## Metabolites identified in human blood NK cells after three days of IL-2 and IL-15 culture

Natural killer (NK) cells were isolated from human peripheral blood mononuclear cells and cultured for three days with interleukin-2 and interleukin-15. These cytokines drive NK cell survival, proliferation and metabolic activation. Polar metabolites were extracted in cold methanol and analysed by hydrophilic interaction chromatography with mass spectrometry.

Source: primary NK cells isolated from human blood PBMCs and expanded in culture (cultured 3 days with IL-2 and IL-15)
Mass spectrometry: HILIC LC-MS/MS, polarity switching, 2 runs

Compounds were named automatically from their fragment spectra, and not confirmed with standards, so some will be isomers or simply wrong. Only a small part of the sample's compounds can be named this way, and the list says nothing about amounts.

compound	runs_found_in
Arginine	2/2
Citrulline	2/2
Cystine	2/2
Glutamic acid	2/2
Glutamine	2/2
Histidine	2/2
Methionine	2/2
Methionine sulfoxide	2/2
Phenylalanine	2/2
Taurine	2/2
Tyrosine	2/2
5'-Methylthioadenosine	1/2
Adenosine	1/2
AMP	1/2
Carnosine	1/2
S-Adenosylhomocysteine	1/2

Most identified compounds are amino acids and their derivatives, including arginine, citrulline, glutamine, glutamate and methionine sulfoxide. Products of methionine metabolism also appear: the methionine cycle intermediate S-adenosylhomocysteine and the polyamine-synthesis by-product 5'-methylthioadenosine. Some free amino acids may partly reflect residual culture medium.